Rattus norvegicus Hars1 – Histidine--tRNA ligase, cytoplasmic

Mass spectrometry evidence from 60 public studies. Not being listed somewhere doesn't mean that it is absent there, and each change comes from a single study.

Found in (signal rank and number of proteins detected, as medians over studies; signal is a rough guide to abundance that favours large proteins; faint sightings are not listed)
• INS-1E cells [no. 360 of 6300 (2 studies, 350 to 380)]
• cultured neuronal cells [no. 570 of 6300 (1 study)]
• RCS cells [no. 430 of 3400 (1 study)]
• PC12 cells [no. 480 of 3900 (1 study)]
• astrocytes [no. 480 of 3700 (1 study)]
• INS-1 cells [no. 600 of 5000 (1 study)]
• trigeminal ganglion [no. 600 of 4800 (1 study)]
• cerebellar white matter [no. 620 of 4900 (1 study)]
• NR8383 cells [no. 700 of 6000 (1 study)]
• cortical neurons [no. 660 of 4700 (1 study)]
• lung [no. 900 of 7600 (2 studies, 860 to 930)]
• cardiac fibroblasts [no. 570 of 2800 (1 study)]
• testis [no. 740 of 4400 (2 studies, 720 to 770)]
• prostate [no. 730 of 3900 (1 study)]
• cardiomyocyte-neuron co-culture [no. 590 of 2500 (1 study)]
• cardiomyocytes [no. 730 of 3500 (2 studies, 590 to 860)]
• cerebellum molecular layer [no. 920 of 5100 (1 study)]
• heart [no. 880 of 4200 (7 studies, 700 to 1600)]
• nucleus accumbens [no. 1000 of 5900 (2 studies, 800 to 1300)]
• ovary [no. 680 of 2400 (1 study)]
• kidney [no. 1200 of 6200 (4 studies, 960 to 1600)]
• medial prefrontal cortex [no. 1000 of 4500 (1 study)]
• spinal cord [no. 1300 of 6700 (2 studies, 1200 to 1400)]
• frontal cortex [no. 1300 of 5800 (2 studies, 1200 to 1400)]
• bone marrow mesenchymal stromal cells [no. 1500 of 7300 (1 study)]
• skeletal muscle [no. 1000 of 3400 (1 study)]
• hippocampus [no. 1200 of 4400 (9 studies, middle half 1100 to 1300)]
• medial amygdala [no. 1200 of 4500 (1 study)]
• heart left ventricle [no. 1100 of 3300 (2 studies, 820 to 1300)]
• liver [no. 1100 of 3600 (6 studies, 830 to 1200)]
• submandibular gland [no. 1300 of 4700 (1 study)]
• bronchoalveolar lavage fluid [no. 660 of 1100 (1 study)]
• glomerulus [no. 1600 of 6200 (1 study)]
• brain [no. 1200 of 3300 (4 studies, 1100 to 1600)]
• atrial cardiomyocytes [no. 1400 of 4400 (1 study)]
• neocortex [no. 1300 of 3300 (1 study)]
• kidney tubules [no. 1900 of 5900 (1 study)]
• visual cortex [no. 1100 of 1900 (1 study)]
• urine [no. 1200 of 1900 (1 study)]
• primary hepatocytes [no. 1400 of 2200 (1 study)]
• cochlea [no. 1400 of 2000 (1 study)]

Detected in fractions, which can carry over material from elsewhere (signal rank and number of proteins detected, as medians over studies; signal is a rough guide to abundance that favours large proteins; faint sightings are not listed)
• INS-1E cells, cytoplasm [no. 130 of 6800 (1 study)]
• neonatal ventricular myocytes, culture medium [no. 170 of 620 (1 study)]
• cultured neuronal cells, culture medium [no. 710 of 2900 (1 study)]
• frontal cortex, synaptosomes [no. 1500 of 6700 (1 study)]
• INS-1E cells, membranes [no. 2400 of 9300 (1 study)]

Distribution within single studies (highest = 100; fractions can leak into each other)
• fractions of INS-1E cells: cytoplasm 100, whole 27, membranes 3, nucleus 2

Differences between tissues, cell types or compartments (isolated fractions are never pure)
• defect callus with scaffold vs contralateral bone, diabetic rats, 21 days [femoral bone tissue of rats]: 1.4x lower (n=4)
• cytoplasm vs total lysate [Rattus norvegicus INS-1E cells]: 2.6x higher (n=3)
• membrane fraction vs total lysate [Rattus norvegicus INS-1E cells]: 12x lower (n=3)
• nucleus vs total lysate [Rattus norvegicus INS-1E cells]: 17x lower (n=3)
• testis vs kidney [Rattus norvegicus]: 1.6x higher (n=4)
• testis vs liver [Rattus norvegicus]: 1.7x higher (n=3)